== Secreted proteins of LYN-knockout versus LYN wild-type human HS-5 bone marrow stromal cells ==

LYN is a Src-family tyrosine kinase, and its activity in stromal cells helps them support chronic lymphocytic leukemia cells. LYN was removed from the human bone marrow stromal line HS-5 by CRISPR/Cas9, and separate knockout single-cell clones were compared with wild-type clones. Proteins were collected from serum-free medium that had been conditioned by the cells for 24 hours.

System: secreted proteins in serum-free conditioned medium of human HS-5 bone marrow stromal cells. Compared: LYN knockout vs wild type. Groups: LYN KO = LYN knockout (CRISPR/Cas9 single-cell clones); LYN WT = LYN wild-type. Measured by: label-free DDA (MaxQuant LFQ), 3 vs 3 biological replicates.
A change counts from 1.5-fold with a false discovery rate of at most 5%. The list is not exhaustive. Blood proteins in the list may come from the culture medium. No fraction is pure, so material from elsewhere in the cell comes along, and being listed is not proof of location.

Of 1861 proteins tested, 115 were higher and 111 lower in “LYN KO” than in “LYN WT”.

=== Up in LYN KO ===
gene	protein name	fold change	replicates agreeing
THBS1	Thrombospondin-1	16-fold	3/3
MANBA	Beta-mannosidase	15-fold	3/3
COL4A1	Collagen alpha-1(IV) chain	10-fold	3/3
PRSS23	Serine protease 23	8.4-fold	3/3
AHNAK2	Protein AHNAK2	7.6-fold	3/3
ISG15	Ubiquitin-like protein ISG15	7-fold	3/3
COL4A2	Collagen alpha-2(IV) chain	3.8-fold	3/3
HLA-B	HLA class I histocompatibility antigen, B alpha chain	3.5-fold	3/3
HMGCS1	Hydroxymethylglutaryl-CoA synthase, cytoplasmic	3.4-fold	3/3
BLVRB	Flavin reductase (NADPH)	2.8-fold	3/3

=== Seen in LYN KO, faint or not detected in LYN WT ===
gene name	name	replicates detected
LAMA2	Laminin subunit alpha-2	3/3
HNRNPA0	Heterogeneous nuclear ribonucleoprotein A0	3/3
SFN	14-3-3 protein sigma	3/3
GDF15	Growth/differentiation factor 15	3/3
SEMA5A	Semaphorin-5A	3/3
IFIT3	Interferon-induced protein with tetratricopeptide repeats 3	3/3
CRLF1	Cytokine receptor-like factor 1	3/3
ECE1	Endothelin-converting enzyme 1	3/3
CXCL10	C-X-C motif chemokine 10	3/3
NCAM1	Neural cell adhesion molecule 1	3/3
ADGRG6	Adhesion G-protein coupled receptor G6	3/3
PODXL	Podocalyxin	3/3
IGFBPL1	Insulin-like growth factor-binding protein-like 1	3/3
RTN4R	Reticulon-4 receptor	3/3
LFNG	Beta-1,3-N-acetylglucosaminyltransferase lunatic fringe	3/3
GBP1	Guanylate-binding protein 1	3/3
IFIT1	Antiviral innate immune response effector IFIT1	3/3
PDGFB	Platelet-derived growth factor subunit B	3/3
TNFRSF1A	Tumor necrosis factor receptor superfamily member 1A	3/3
MTHFS	5-formyltetrahydrofolate cyclo-ligase	3/3
KAZALD1	Kazal-type serine protease inhibitor domain-containing protein 1	3/3
CHMP4A	Charged multivesicular body protein 4a	3/3
TBC1D13	TBC1 domain family member 13	3/3
PDGFRL	Platelet-derived growth factor receptor-like protein	3/3
LYPLAL1	Lysophospholipase-like protein 1	3/3
PPWD1	Peptidylprolyl isomerase domain and WD repeat-containing protein 1	3/3
NMI	N-myc-interactor	3/3
UBE2L6	Ubiquitin/ISG15-conjugating enzyme E2 L6	3/3
SDC2	Syndecan-2	3/3
LMCD1	LIM and cysteine-rich domains protein 1	3/3
IFIT2	Interferon-induced protein with tetratricopeptide repeats 2	3/3
WBP11	WW domain-binding protein 11	3/3
GAA	Lysosomal alpha-glucosidase	3/3
NECTIN1	Nectin-1	3/3
XYLT2	Xylosyltransferase 2	3/3
IL19	Interleukin-19	3/3
ISG20	Interferon-stimulated gene 20 kDa protein	3/3
FUT8	Alpha-(1,6)-fucosyltransferase	3/3
GNG11	Guanine nucleotide-binding protein G(I)/G(S)/G(O) subunit gamma-11	3/3
AP2A2	AP-2 complex subunit alpha-2	3/3
GNAI2	Guanine nucleotide-binding protein G(i) subunit alpha-2	3/3
WDHD1	WD repeat and HMG-box DNA-binding protein 1	3/3
TCN2	Transcobalamin-2	3/3
PDCD4	Programmed cell death protein 4	3/3
IFI35	Interferon-induced 35 kDa protein	3/3
DCXR	L-xylulose reductase	3/3
LCN2	Neutrophil gelatinase-associated lipocalin	3/3
POMGNT1	Protein O-linked-mannose beta-1,2-N-acetylglucosaminyltransferase 1	3/3
NUFIP2	FMR1-interacting protein NUFIP2	3/3
CLIC2	Chloride intracellular channel protein 2	3/3
TTC1	Tetratricopeptide repeat protein 1	3/3
OTULIN	Ubiquitin thioesterase otulin	3/3
CHST3	Carbohydrate sulfotransferase 3	3/3
TOR1AIP1	Torsin-1A-interacting protein 1	3/3
DHRS2	Dehydrogenase/reductase SDR family member 2, mitochondrial	3/3
LAMP2	Lysosome-associated membrane glycoprotein 2	3/3
UBL4A	Ubiquitin-like protein 4A	3/3
MGAT4B	Alpha-1,3-mannosyl-glycoprotein 4-beta-N-acetylglucosaminyltransferase B	3/3
MMP10	Stromelysin-2	3/3
ABHD11	sn-1-specific diacylglycerol lipase ABHD11	3/3
CLIP2	CAP-Gly domain-containing linker protein 2	3/3
ST3GAL6	Type 2 lactosamine alpha-2,3-sialyltransferase	3/3
EMD	Emerin	3/3
MILR1	Allergin-1	3/3
SUPT5H	Transcription elongation factor SPT5	3/3
AFG3L2	Mitochondrial inner membrane m-AAA protease component AFG3L2	3/3
HS1BP3	HCLS1-binding protein 3	3/3
ST3GAL1	CMP-N-acetylneuraminate-beta-galactosamide-alpha-2,3-sialyltransferase 1	3/3
NPM3	Nucleoplasmin-3	3/3
RMDN3	Regulator of microtubule dynamics protein 3	3/3
TRIOBP	TRIO and F-actin-binding protein	3/3
ARPIN	Arpin	3/3
PGM2L1	Glucose 1,6-bisphosphate synthase	3/3
PPP1R8	Nuclear inhibitor of protein phosphatase 1	3/3
DNAJC3	DnaJ homolog subfamily C member 3	3/3
MYCBP	c-Myc-binding protein	3/3
TNFRSF21	Tumor necrosis factor receptor superfamily member 21	3/3
MBTPS1	Membrane-bound transcription factor site-1 protease	3/3
CTSF	Cathepsin F	3/3
AMIGO2	Amphoterin-induced protein 2	3/3
EDN1	Endothelin-1	3/3
FAT1	Protocadherin Fat 1	3/3
LUC7L3	Luc7-like protein 3	3/3
PTPRJ	Receptor-type tyrosine-protein phosphatase eta	3/3
PM20D2	Xaa-Arg dipeptidase	3/3
TRIO	Triple functional domain protein	3/3
LAMTOR3	Ragulator complex protein LAMTOR3	3/3
TPST1	Protein-tyrosine sulfotransferase 1	3/3
PSMG2	Proteasome assembly chaperone 2	3/3
GOLGB1	Golgin subfamily B member 1	3/3
FAM20B	Glycosaminoglycan xylosylkinase	3/3
GNAS	Guanine nucleotide-binding protein G(s) subunit alpha isoforms short	3/3
RNMT	mRNA cap guanine-N(7) methyltransferase	3/3
ADA	Adenosine deaminase	3/3
LY96	Lymphocyte antigen 96	3/3
CHMP3	Charged multivesicular body protein 3	3/3
RRM2B	Ribonucleoside-diphosphate reductase subunit M2 B	3/3
PODXL2	Podocalyxin-like protein 2	3/3
NFYC	Nuclear transcription factor Y subunit gamma	3/3
NUP153	Nuclear pore complex protein Nup153	3/3
NSRP1	Nuclear speckle splicing regulatory protein 1	3/3
SHMT1	Serine hydroxymethyltransferase, cytosolic	3/3
GPC6	Glypican-6	3/3
ADNP	Activity-dependent neuroprotector homeobox protein	3/3
ABHD14A	Protein ABHD14A	3/3

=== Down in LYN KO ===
gene	description	fold change	replicates agreeing
FABP5	Fatty acid-binding protein 5	22-fold	2/2
LIF	Leukemia inhibitory factor	13-fold	3/3
CXCL3	C-X-C motif chemokine 3	7.4-fold	3/3
CXCL8	Interleukin-8	6-fold	3/3
SERPINB2	Plasminogen activator inhibitor 2	4.5-fold	3/3
RPS16	Small ribosomal subunit protein uS9	4.5-fold	3/3
FLNC	Filamin-C	2.9-fold	3/3

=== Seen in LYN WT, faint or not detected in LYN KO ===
gene name	name	replicates detected
UCHL1	Ubiquitin carboxyl-terminal hydrolase isozyme L1	3/3
BGN	Biglycan	3/3
RIF1	Telomere-associated protein RIF1	3/3
FLII	Protein flightless-1 homolog	3/3
XYLT1	Xylosyltransferase 1	3/3
LMAN1	Protein ERGIC-53	3/3
RPS8	Small ribosomal subunit protein eS8	3/3
RPL15	Large ribosomal subunit protein eL15	3/3
CRIP1	Cysteine-rich protein 1	3/3
RPL7A	Large ribosomal subunit protein eL8	3/3
RPL3	Large ribosomal subunit protein uL3	3/3
MAP1B	Microtubule-associated protein 1B	3/3
EFEMP1	EGF-containing fibulin-like extracellular matrix protein 1	3/3
RPS10	Small ribosomal subunit protein eS10	3/3
DNMT1	DNA (cytosine-5)-methyltransferase 1	3/3
BLMH	Bleomycin hydrolase	3/3
RHOC	Rho-related GTP-binding protein RhoC	3/3
RBX1	E3 ubiquitin-protein ligase RBX1	3/3
RPS14	Small ribosomal subunit protein uS11	3/3
PFKP	ATP-dependent 6-phosphofructokinase, platelet type	3/3
H1-5	Histone H1.5	3/3
HPCAL1/HPCA	Hippocalcin-like protein 1	3/3
RPL10	Large ribosomal subunit protein uL16	3/3
AMPD2	AMP deaminase 2	3/3
RPL21	Large ribosomal subunit protein eL21	3/3
VGF	Neurosecretory protein VGF	3/3
CSNK2A1/CSNK2A3	Casein kinase II subunit alpha	3/3
HDLBP	Vigilin	3/3
TMA7	Translation machinery-associated protein 7	3/3
SUMF2	Inactive C-alpha-formylglycine-generating enzyme 2	3/3
CEP170	Centrosomal protein of 170 kDa	3/3
DNAJA1	DnaJ homolog subfamily A member 1	3/3
RPL35	Large ribosomal subunit protein uL29	3/3
ATG3	Ubiquitin-like-conjugating enzyme ATG3	3/3
PAMR1	Inactive serine protease PAMR1	3/3
PAPSS2	Bifunctional 3'-phosphoadenosine 5'-phosphosulfate synthase 2	3/3
RPS9	Small ribosomal subunit protein uS4	3/3
PFKL	ATP-dependent 6-phosphofructokinase, liver type	3/3
LARS1	Leucine--tRNA ligase, cytoplasmic	3/3
SEPTIN8	Septin-8	3/3
ROCK2	Rho-associated protein kinase 2	3/3
RPS26/RPS26P11	Small ribosomal subunit protein eS26	3/3
RPL13A/RPL13AP3	Large ribosomal subunit protein uL13	3/3
POLR1G	DNA-directed RNA polymerase I subunit RPA34	3/3
RPL8	Large ribosomal subunit protein uL2	3/3
ISOC1	Isochorismatase domain-containing protein 1	3/3
RPL18A	Large ribosomal subunit protein eL20	3/3
RPL24	Large ribosomal subunit protein eL24	3/3
SMU1	WD40 repeat-containing protein SMU1	3/3
SH2D4A	SH2 domain-containing protein 4A	3/3
RPL31	Large ribosomal subunit protein eL31	3/3
LIMS1/LIMS2	LIM and senescent cell antigen-like-containing domain protein 1	3/3
LSM4	U6 snRNA-associated Sm-like protein LSm4	3/3
TRIR	Telomerase RNA component interacting RNase	3/3
EPHA5	Ephrin type-A receptor 5	3/3
CYFIP1/CYFIP2	Cytoplasmic FMR1-interacting protein 1	3/3
CNOT3	CCR4-NOT transcription complex subunit 3	3/3
SRA1	Steroid receptor RNA activator 1	3/3
SRP72	Signal recognition particle subunit SRP72	3/3
MFAP1	Microfibrillar-associated protein 1	3/3
SMYD5	Protein-lysine N-trimethyltransferase SMYD5	3/3
GEMIN5	Gem-associated protein 5	3/3
NCKAP1	Nck-associated protein 1	3/3
HS6ST2	Heparan-sulfate 6-O-sulfotransferase 2	3/3
TRMT1	tRNA (guanine(26)-N(2))-dimethyltransferase	3/3
SIL1	Nucleotide exchange factor SIL1	3/3
LUC7L2	Putative RNA-binding protein Luc7-like 2	3/3
CHURC1	Protein Churchill	3/3
CSDE1	Cold shock domain-containing protein E1	3/3
CHMP5	Charged multivesicular body protein 5	3/3
IGF1	Insulin-like growth factor 1	3/3
DDX3X/DDX3Y	ATP-dependent RNA helicase DDX3X	3/3
LYAR	Cell growth-regulating nucleolar protein	3/3
GSTT2B/GSTT2	Glutathione S-transferase theta-2B	3/3
HS3ST3B1/HS3ST3A1	Heparan sulfate glucosamine 3-O-sulfotransferase 3B1	3/3
CAD	Multifunctional protein CAD	3/3
SRSF11	Serine/arginine-rich splicing factor 11	3/3
SMC1A	Structural maintenance of chromosomes protein 1A	3/3
MRI1	Methylthioribose-1-phosphate isomerase	3/3
UBE2C	Ubiquitin-conjugating enzyme E2 C	3/3
SEMA4C	Semaphorin-4C	3/3
HERC4	Probable E3 ubiquitin-protein ligase HERC4	3/3
UBR4	E3 ubiquitin-protein ligase UBR4	3/3
RPL9	Large ribosomal subunit protein uL6	3/3
MICB	MHC class I polypeptide-related sequence B	3/3
HEXIM1	Protein HEXIM1	3/3
SAAL1	Protein SAAL1	3/3
IL24	Interleukin-24	3/3
RRP9	U3 small nucleolar RNA-interacting protein 2	3/3
TNFRSF10D	Tumor necrosis factor receptor superfamily member 10D	3/3
EML4	Echinoderm microtubule-associated protein-like 4	3/3
NRG1	Pro-neuregulin-1, membrane-bound isoform	3/3
GET3	ATPase GET3	3/3
PAF1	RNA polymerase II-associated factor 1 homolog	3/3
LIG1	DNA ligase 1	3/3
FHL3	Four and a half LIM domains protein 3	3/3
RSL1D1	Ribosomal L1 domain-containing protein 1	3/3
KIF23	Kinesin-like protein KIF23	3/3
NUDT9	ADP-ribose pyrophosphatase, mitochondrial	3/3
SRP68	Signal recognition particle subunit SRP68	3/3
EIF4G2	Eukaryotic translation initiation factor 4 gamma 2	3/3
CUL5	Cullin-5	3/3
NENF	Neudesin	3/3
TRNT1	CCA tRNA nucleotidyltransferase 1, mitochondrial	3/3

Thrombospondin-1 rises strongly without LYN, and interferon-linked proteins such as ISG15, IFIT3 and CXCL10 also increase. The neutrophil-attracting chemokines CXCL8 and CXCL3 and leukemia inhibitory factor fall. Each genotype is represented by independent clones, so some differences may reflect clonal variation, and the lower ribosomal proteins in knockout medium more likely reflect how much cell contents leaked into the medium than secretion.